Arabidopsis thaliana At1g08160, Uncharacterized protein At1g08160 [Q8VZ13]

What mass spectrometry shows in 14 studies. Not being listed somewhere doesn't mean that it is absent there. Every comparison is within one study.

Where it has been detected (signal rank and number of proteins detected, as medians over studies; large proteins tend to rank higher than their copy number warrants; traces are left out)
- root  rank 1900 of 4800 (5 studies, 890 to 4100)
- whole plant  rank 2500 of 7500 (2 studies, 1700 to 3200)
- seedling  rank 2800 of 5400 (3 studies, 1200 to 3000)
- shoot  rank 3300 of 5200 (2 studies, 2400 to 4200)

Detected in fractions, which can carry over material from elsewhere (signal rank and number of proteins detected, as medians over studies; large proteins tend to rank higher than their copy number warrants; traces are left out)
- root, plasma membrane  rank 980 of 4800 (1 study)

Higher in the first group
- 90 min twilight vs 0 min twilight in wild type, in rosettes of Arabidopsis thaliana Col-0 plants grown in 12 h light/12 h dark: 3× (n=4)
- snap33-1 mutant vs wild type, in 12-day-old Arabidopsis thaliana seedlings: 1.7× (n=3)
- nitrogen starvation vs control with nitrogen, in Arabidopsis thaliana Col-0 plants: 2.7× (n=4)

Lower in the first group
- 10 mM KNO3 vs 1 mM KNO3, in anac mutant, in roots of 11-day-old Arabidopsis thaliana seedlings: 1.9× (n=3)
- 150 mM NaCl for 2 days vs untreated, in Col-0, in seedlings of Arabidopsis thaliana Col-0: 2.1× (n=3)
- lon1-1 mutant vs wild type Col-0, in 8-day-old dark-grown seedlings of Arabidopsis thaliana: 1.9× (n=3)